== Proteome of human pancreatic ductal adenocarcinoma xenografts from primary tumours grown in mice (1 to 215 of 2798) ==

Tumour fragments from patients with pancreatic ductal adenocarcinoma were grown in immunodeficient mice as patient-derived xenografts, here from models established from primary pancreatic tumours. Whole frozen xenograft tumours were sectioned and analysed, so the proteins come from both the human cancer cells and the mouse stroma, blood and extracellular matrix that surround them. Proteins were matched against both human and mouse sequences to tell the two sources apart.

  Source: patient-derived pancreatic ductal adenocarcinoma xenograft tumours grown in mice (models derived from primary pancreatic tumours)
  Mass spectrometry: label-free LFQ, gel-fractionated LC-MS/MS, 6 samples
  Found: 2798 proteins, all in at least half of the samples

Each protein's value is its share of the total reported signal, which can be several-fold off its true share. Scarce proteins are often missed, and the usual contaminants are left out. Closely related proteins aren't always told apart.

1. Alb Albumin [P07724] from Mus musculus: 4.5%
2. Hbbt1 Beta-globin [A8DUK4] from Mus musculus: 4.3%
3. S100A6 Protein S100-A6 [P06703] from Homo sapiens: 2.6%
4. ANXA2/ANXA2P2 Annexin A2 [P07355] from Homo sapiens: 2.2%
5. PPIA/PPIAL4A/PPIAL4D Peptidyl-prolyl cis-trans isomerase A [P62937] from Homo sapiens: 1.5%
6. HSPB1 Heat shock protein beta-1 [P04792] from Homo sapiens: 1.3%
7. Hba-a2 Alpha globin 1 [Q91VB8] from Mus musculus: 1.2%
8. YWHAZ 14-3-3 protein zeta/delta [P63104] from Homo sapiens: 1.1%
9. PKM Pyruvate kinase PKM [P14618] from Homo sapiens: 1%
10. GSTP1 Glutathione S-transferase P [P09211] from Homo sapiens: 1%
11. Myh9 Myosin-9 [Q8VDD5] from Mus musculus: 1%
12. PLEC Plectin [Q15149] from Homo sapiens: 0.97%
13. Vim Vimentin [P20152] from Mus musculus: 0.95%
14. GAPDH Glyceraldehyde-3-phosphate dehydrogenase [P04406] from Homo sapiens: 0.93%
15. TPI1 Triosephosphate isomerase [P60174] from Homo sapiens: 0.89%
16. CFL1 Cofilin-1 [P23528] from Homo sapiens: 0.88%
17. ENO1 Alpha-enolase [P06733] from Homo sapiens: 0.76%
18. HSPA8 Heat shock cognate 71 kDa protein [P11142] from Homo sapiens: 0.72%
19. Col12a1 Collagen alpha-1(XII) chain [Q60847] from Mus musculus: 0.7%
20. Eef1a1 Elongation factor 1-alpha 1 [P10126] from Mus musculus: 0.69%
21. LMNA Prelamin-A/C [P02545] from Homo sapiens: 0.66%
22. PRDX1 Peroxiredoxin-1 [Q06830] from Homo sapiens: 0.65%
23. RPS27A Ubiquitin-ribosomal protein eS31 fusion protein [P62979] from Homo sapiens: 0.65%
24. ANXA4 Annexin A4 [P09525] from Homo sapiens: 0.6%
25. FLNB Filamin-B [O75369] from Homo sapiens: 0.6%
26. ACTN4 Alpha-actinin-4 [O43707] from Homo sapiens: 0.59%
27. HSP90AA1/HSP90AA2P/HSP90AA5P Heat shock protein HSP 90-alpha [P07900] from Homo sapiens: 0.59%
28. Ftl1 Ferritin light chain 1 [P29391] from Mus musculus: 0.59%
29. HSPA5 Endoplasmic reticulum chaperone BiP [P11021] from Homo sapiens: 0.58%
30. Apoa1 Apolipoprotein A-I [Q00623] from Mus musculus: 0.58%
31. CLIC1 Chloride intracellular channel protein 1 [O00299] from Homo sapiens: 0.55%
32. ALDOA Fructose-bisphosphate aldolase A [P04075] from Homo sapiens: 0.53%
33. PFN1 Profilin-1 [P07737] from Homo sapiens: 0.53%
34. Fn1 Fibronectin [P11276] from Mus musculus: 0.52%
35. LDHA L-lactate dehydrogenase A chain [P00338] from Homo sapiens: 0.49%
36. AHNAK Neuroblast differentiation-associated protein AHNAK [Q09666] from Homo sapiens: 0.48%
37. PGK1/PGK2 Phosphoglycerate kinase 1 [P00558] from Homo sapiens: 0.48%
38. TAGLN2 Transgelin-2 [P37802] from Homo sapiens: 0.47%
39. CLTC Clathrin heavy chain 1 [Q00610] from Homo sapiens: 0.47%
40. Lgals1 Galectin-1 [P16045] from Mus musculus: 0.47%
41. Serpina3k/Serpina3c Serine protease inhibitor A3K [P07759] from Mus musculus: 0.46%
42. Serpina1c/Serpina1a Alpha-1-antitrypsin 1-3 [Q00896] from Mus musculus: 0.43%
43. NME2 Nucleoside diphosphate kinase B [P22392] from Homo sapiens: 0.43%
44. TPM4 Tropomyosin alpha-4 chain [P67936] from Homo sapiens: 0.4%
45. Ttr Transthyretin [P07309] from Mus musculus: 0.38%
46. ANXA5 Annexin A5 [P08758] from Homo sapiens: 0.37%
47. S100A10 Protein S100-A10 [P60903] from Homo sapiens: 0.36%
48. Ctsd Cathepsin D [P18242] from Mus musculus: 0.36%
49. HSP90B1 Endoplasmin [P14625] from Homo sapiens: 0.35%
50. S100P Protein S100-P [P25815] from Homo sapiens: 0.35%
51. LGALS3 Galectin-3 [P17931] from Homo sapiens: 0.34%
52. ATP5F1B ATP synthase F(1) complex subunit beta, mitochondrial [P06576] from Homo sapiens: 0.34%
53. HSP90AB1/HSP90AA4P Heat shock protein HSP 90-beta [P08238] from Homo sapiens: 0.34%
54. EEF2 Elongation factor 2 [P13639] from Homo sapiens: 0.34%
55. Arhgdia Rho GDP-dissociation inhibitor 1 [Q99PT1] from Mus musculus: 0.33%
56. CYCS Cytochrome c [P99999] from Homo sapiens: 0.33%
57. HSPD1 60 kDa heat shock protein, mitochondrial [P10809] from Homo sapiens: 0.33%
58. Ctsb Cathepsin B [P10605] from Mus musculus: 0.32%
59. Pdia3 Protein disulfide-isomerase A3 [P27773] from Mus musculus: 0.31%
60. Fabp5 Fatty acid-binding protein 5 [Q05816] from Mus musculus: 0.31%
61. Col6a3 Protein Col6a3 [E9PWQ3] from Mus musculus: 0.31%
62. SPTBN1 Spectrin beta chain, non-erythrocytic 1 [Q01082] from Homo sapiens: 0.31%
63. Calm1 Calmodulin [E7EMB3] from Homo sapiens: 0.3%
64. LGALS4 Galectin-4 [P56470] from Homo sapiens: 0.3%
65. FLNA Filamin-A [P21333] from Homo sapiens: 0.29%
66. MDH2 Malate dehydrogenase, mitochondrial [P40926] from Homo sapiens: 0.28%
67. CSE1L Exportin-2 [P55060] from Homo sapiens: 0.28%
68. YWHAB 14-3-3 protein beta/alpha [P31946] from Homo sapiens: 0.27%
69. P4HB Protein disulfide-isomerase [P07237] from Homo sapiens: 0.27%
70. VDAC1 Non-selective voltage-gated ion channel VDAC1 [P21796] from Homo sapiens: 0.27%
71. PPIB Peptidyl-prolyl cis-trans isomerase B [P23284] from Homo sapiens: 0.27%
72. TPM3 Tropomyosin alpha-3 chain [P06753] from Homo sapiens: 0.27%
73. Atp5f1a ATP synthase F(1) complex subunit alpha, mitochondrial [Q03265] from Mus musculus: 0.27%
74. Serpinh1 Serpin H1 [P19324] from Mus musculus: 0.27%
75. HSPE1 10 kDa heat shock protein, mitochondrial [P61604] from Homo sapiens: 0.26%
76. MYH14 Myosin-14 [Q7Z406] from Homo sapiens: 0.26%
77. Tagln Transgelin [P37804] from Mus musculus: 0.26%
78. HSPA1A Heat shock 70 kDa protein 1A/1B [P08107] from Homo sapiens: 0.25%
79. Fth1 Ferritin heavy chain [P09528] from Mus musculus: 0.25%
80. SPTAN1 Spectrin alpha chain, non-erythrocytic 1 [Q13813] from Homo sapiens: 0.25%
81. EZR Ezrin [P15311] from Homo sapiens: 0.25%
82. Tnc Tenascin [Q80YX1] from Mus musculus: 0.25%
83. Gapdh/Gapdhs Glyceraldehyde-3-phosphate dehydrogenase [P16858] from Mus musculus: 0.24%
84. Cotl1 Coactosin-like protein [Q9CQI6] from Mus musculus: 0.24%
85. CSTB Cystatin-B [P04080] from Homo sapiens: 0.24%
86. Pfn1 Profilin-1 [P62962] from Mus musculus: 0.22%
87. ANXA1 Annexin A1 [P04083] from Homo sapiens: 0.22%
88. Psap Prosaposin [Q61207] from Mus musculus: 0.21%
89. S100a9 Protein S100-A9 [P31725] from Mus musculus: 0.21%
90. GSN/DNAI7 Gelsolin [P06396] from Homo sapiens: 0.21%
91. CTSD Cathepsin D [P07339] from Homo sapiens: 0.2%
92. RPS3 Small ribosomal subunit protein uS3 [P23396] from Homo sapiens: 0.2%
93. PRDX6 Peroxiredoxin-6 [P30041] from Homo sapiens: 0.2%
94. H1-4 Histone H1.4 [P10412] from Homo sapiens: 0.2%
95. Anxa1 Annexin A1 [P10107] from Mus musculus: 0.19%
96. MIF Macrophage migration inhibitory factor [P14174] from Homo sapiens: 0.19%
97. Fbn1 Fibrillin-1 [Q61554] from Mus musculus: 0.19%
98. RAB1B/RAB1C Ras-related protein Rab-1B [Q9H0U4] from Homo sapiens: 0.19%
99. Prdx5 Peroxiredoxin-5, mitochondrial [P99029] from Mus musculus: 0.18%
100. DYNC1H1 Cytoplasmic dynein 1 heavy chain 1 [Q14204] from Homo sapiens: 0.17%
101. S100A4 Protein S100-A4 [P26447] from Homo sapiens: 0.17%
102. HNRNPU Heterogeneous nuclear ribonucleoprotein U [Q00839] from Homo sapiens: 0.17%
103. GLUD1 Glutamate dehydrogenase 1, mitochondrial [P00367] from Homo sapiens: 0.17%
104. LYZ Lysozyme C [P61626] from Homo sapiens: 0.16%
105. IQGAP1 Ras GTPase-activating-like protein IQGAP1 [P46940] from Homo sapiens: 0.16%
106. RPL10A Large ribosomal subunit protein uL1 [P62906] from Homo sapiens: 0.16%
107. Rps3a Small ribosomal subunit protein eS1 [P97351] from Mus musculus: 0.16%
108. GDI2 Rab GDP dissociation inhibitor beta [P50395] from Homo sapiens: 0.16%
109. PARK7 Parkinson disease protein 7 [Q99497] from Homo sapiens: 0.15%
110. CBR1 Carbonyl reductase [NADPH] 1 [P16152] from Homo sapiens: 0.15%
111. Csrp2 Cysteine and glycine-rich protein 2 [P97314] from Mus musculus: 0.15%
112. MYH9 Myosin-9 [P35579] from Homo sapiens: 0.15%
113. MVP Major vault protein [Q14764] from Homo sapiens: 0.15%
114. PDIA3 Protein disulfide-isomerase A3 [P30101] from Homo sapiens: 0.15%
115. PYGB Glycogen phosphorylase, brain form [P11216] from Homo sapiens: 0.15%
116. TUFM Elongation factor Tu, mitochondrial [P49411] from Homo sapiens: 0.14%
117. ACTN1 Alpha-actinin-1 [P12814] from Homo sapiens: 0.14%
118. GPI Glucose-6-phosphate isomerase [P06744] from Homo sapiens: 0.14%
119. NCL Nucleolin [P19338] from Homo sapiens: 0.14%
120. ETFB Electron transfer flavoprotein subunit beta [P38117] from Homo sapiens: 0.14%
121. Calr Calreticulin [P14211] from Mus musculus: 0.14%
122. ALDH1A1 Aldehyde dehydrogenase 1A1 [P00352] from Homo sapiens: 0.13%
123. Postn Periostin [Q62009] from Mus musculus: 0.13%
124. RAB6A Ras-related protein Rab-6A [P20340] from Homo sapiens: 0.13%
125. RPLP2/RPLP1 Large ribosomal subunit protein P2 [P05387] from Homo sapiens: 0.13%
126. AKR1B10 Aldo-keto reductase family 1 member B10 [O60218] from Homo sapiens: 0.13%
127. SLC25A3 Solute carrier family 25 member 3 [Q00325] from Homo sapiens: 0.13%
128. ALDH2 Aldehyde dehydrogenase, mitochondrial [P05091] from Homo sapiens: 0.13%
129. Lyz2 Lysozyme C-2 [P08905] from Mus musculus: 0.13%
130. CRIP1 Cysteine-rich protein 1 [P50238] from Homo sapiens: 0.13%
131. EFHD2 EF-hand domain-containing protein D2 [Q96C19] from Homo sapiens: 0.13%
132. YWHAQ 14-3-3 protein theta [P27348] from Homo sapiens: 0.12%
133. Tkt/Tktl2 Transketolase [P40142] from Mus musculus: 0.12%
134. EEF1G Elongation factor 1-gamma [P26641] from Homo sapiens: 0.12%
135. Fga Fibrinogen alpha chain [E9PV24] from Mus musculus: 0.12%
136. TXN Thioredoxin [P10599] from Homo sapiens: 0.12%
137. Lcp1 Plastin-2 [Q61233] from Mus musculus: 0.12%
138. PHB1 Prohibitin 1 [P35232] from Homo sapiens: 0.12%
139. CAP1 Adenylyl cyclase-associated protein 1 [Q01518] from Homo sapiens: 0.12%
140. PDIA6 Protein disulfide-isomerase A6 [Q15084] from Homo sapiens: 0.11%
141. VDAC2 Non-selective voltage-gated ion channel VDAC2 [P45880] from Homo sapiens: 0.11%
142. S100A2 Protein S100-A2 [P29034] from Homo sapiens: 0.11%, detected in 5 of 6
143. FABP5/FABP5P3 Fatty acid-binding protein 5 [Q01469] from Homo sapiens: 0.11%
144. CMPK1 UMP-CMP kinase [P30085] from Homo sapiens: 0.11%
145. VCL Vinculin [P18206] from Homo sapiens: 0.11%
146. PSME1 Proteasome activator complex subunit 1 [Q06323] from Homo sapiens: 0.11%
147. RPS5 Small ribosomal subunit protein uS7 [P46782] from Homo sapiens: 0.11%
148. COX5B Cytochrome c oxidase subunit 5B, mitochondrial [P10606] from Homo sapiens: 0.11%
149. Pzp Pregnancy zone protein [Q61838] from Mus musculus: 0.11%
150. COX4I1 Cytochrome c oxidase subunit 4 isoform 1, mitochondrial [P13073] from Homo sapiens: 0.11%
151. RPL13 Large ribosomal subunit protein eL13 [P26373] from Homo sapiens: 0.11%
152. PPA1 Inorganic pyrophosphatase [Q15181] from Homo sapiens: 0.1%
153. Gc Vitamin D-binding protein [P21614] from Mus musculus: 0.1%
154. PA2G4 Proliferation-associated protein 2G4 [Q9UQ80] from Homo sapiens: 0.1%
155. SOD1 Superoxide dismutase [Cu-Zn] [P00441] from Homo sapiens: 0.1%
156. PRDX3 Thioredoxin-dependent peroxide reductase, mitochondrial [P30048] from Homo sapiens: 0.1%
157. Prdx1 Peroxiredoxin-1 [P35700] from Mus musculus: 0.1%
158. CAPNS1 Calpain small subunit 1 [P04632] from Homo sapiens: 0.1%
159. PSMA7 Proteasome subunit alpha type-7 [O14818] from Homo sapiens: 0.1%
160. WDR1 WD repeat-containing protein 1 [O75083] from Homo sapiens: 0.1%
161. YWHAH 14-3-3 protein eta [Q04917] from Homo sapiens: 0.1%
162. PRDX2 Peroxiredoxin-2 [P32119] from Homo sapiens: 0.099%
163. CA2 Carbonic anhydrase 2 [P00918] from Homo sapiens: 0.099%
164. Anxa3 Annexin A3 [O35639] from Mus musculus: 0.096%
165. Tln1 Talin-1 [P26039] from Mus musculus: 0.096%
166. B2M Beta-2-microglobulin [P61769] from Homo sapiens: 0.095%
167. HSPA6/HSPA7 Heat shock 70 kDa protein 6 [P17066] from Homo sapiens: 0.095%
168. RPL7 Large ribosomal subunit protein uL30 [P18124] from Homo sapiens: 0.095%
169. GANAB Neutral alpha-glucosidase AB [Q14697] from Homo sapiens: 0.094%
170. Anxa5 Annexin A5 [P48036] from Mus musculus: 0.094%
171. MSN Moesin [P26038] from Homo sapiens: 0.093%
172. PRDX5 Peroxiredoxin-5, mitochondrial [P30044] from Homo sapiens: 0.093%
173. Fgb Fibrinogen beta chain [Q8K0E8] from Mus musculus: 0.093%
174. Ahnak Protein Ahnak [E9Q616] from Mus musculus: 0.093%
175. MDH1 Malate dehydrogenase, cytoplasmic [P40925] from Homo sapiens: 0.093%
176. Col1a1 Collagen alpha-1(I) chain [P11087] from Mus musculus: 0.093%
177. PDIA4 Protein disulfide-isomerase A4 [P13667] from Homo sapiens: 0.092%
178. Col14a1 Collagen alpha-1(XIV) chain [Q80X19] from Mus musculus: 0.091%
179. TKT Transketolase [P29401] from Homo sapiens: 0.091%
180. HSPA9 Stress-70 protein, mitochondrial [P38646] from Homo sapiens: 0.09%
181. Arpc1b Actin-related protein 2/3 complex subunit 1B [Q9WV32] from Mus musculus: 0.089%
182. SRI Sorcin [P30626] from Homo sapiens: 0.088%
183. Serpinc1 Antithrombin-III [P32261] from Mus musculus: 0.088%
184. COX5A Cytochrome c oxidase subunit 5A, mitochondrial [P20674] from Homo sapiens: 0.087%
185. SCP2 Sterol carrier protein 2 [P22307] from Homo sapiens: 0.086%
186. TALDO1 Transaldolase [P37837] from Homo sapiens: 0.085%
187. AK2 Adenylate kinase 2, mitochondrial [P54819] from Homo sapiens: 0.084%
188. ANXA10 Annexin A10 [Q9UJ72] from Homo sapiens: 0.084%, detected in 5 of 6
189. Thbs1 Thrombospondin-1 [P35441] from Mus musculus: 0.084%
190. Cstb Cystatin-B [Q62426] from Mus musculus: 0.084%
191. Tpm4 Tropomyosin alpha-4 chain [Q6IRU2] from Mus musculus: 0.084%
192. ANXA3 Annexin A3 [P12429] from Homo sapiens: 0.083%
193. COMT Catechol O-methyltransferase [P21964] from Homo sapiens: 0.083%
194. Fkbp1a Peptidyl-prolyl cis-trans isomerase FKBP1A [P26883] from Mus musculus: 0.083%
195. GSTO1 Glutathione S-transferase omega-1 [P78417] from Homo sapiens: 0.082%
196. HNRNPM Heterogeneous nuclear ribonucleoprotein M [P52272] from Homo sapiens: 0.082%
197. PSMA1 Proteasome subunit alpha type-1 [P25786] from Homo sapiens: 0.082%
198. LCN2 Neutrophil gelatinase-associated lipocalin [P80188] from Homo sapiens: 0.082%
199. VAPA Vesicle-associated membrane protein-associated protein A [Q9P0L0] from Homo sapiens: 0.081%
200. PSMA6 Proteasome subunit alpha type-6 [P60900] from Homo sapiens: 0.08%
201. Dstn Destrin [Q9R0P5] from Mus musculus: 0.08%
202. Apoa4 Apolipoprotein A-IV [P06728] from Mus musculus: 0.079%
203. HINT1 Adenosine 5'-monophosphoramidase HINT1 [P49773] from Homo sapiens: 0.078%
204. Lum Lumican [P51885] from Mus musculus: 0.078%
205. Rps2 Small ribosomal subunit protein uS5 [P25444] from Mus musculus: 0.078%
206. TUBB8 Tubulin beta-8 chain [Q3ZCM7] from Homo sapiens: 0.077%
207. Apoe Apolipoprotein E [P08226] from Mus musculus: 0.077%
208. Col6a1 Collagen alpha-1(VI) chain [Q04857] from Mus musculus: 0.077%
209. EEF1D Elongation factor 1-delta [P29692] from Homo sapiens: 0.076%
210. CEACAM5/CEACAM3/CEACAM8 Cell adhesion molecule CEACAM5 [P06731] from Homo sapiens: 0.076%
211. GSTK1 Glutathione S-transferase kappa 1 [Q9Y2Q3] from Homo sapiens: 0.075%
212. DDX39B Spliceosome RNA helicase DDX39B [Q13838] from Homo sapiens: 0.075%
213. LMNB1 Lamin-B1 [P20700] from Homo sapiens: 0.074%
214. RPN1 Dolichyl-diphosphooligosaccharide--protein glycosyltransferase subunit 1 [P04843] from Homo sapiens: 0.074%
215. IDH2 Isocitrate dehydrogenase [NADP], mitochondrial [P48735] from Homo sapiens: 0.074%

Mouse plasma proteins lead the list, including albumin, haemoglobin chains, apolipoprotein A-I, transthyretin and serine protease inhibitors, reflecting blood in the host tissue. Human epithelial proteins such as S100A6, annexins A2 and A4, S100P and glycolytic enzymes come from the tumour cells. Mouse vimentin, collagen XII, fibronectin and galectin-1 mark the host stroma.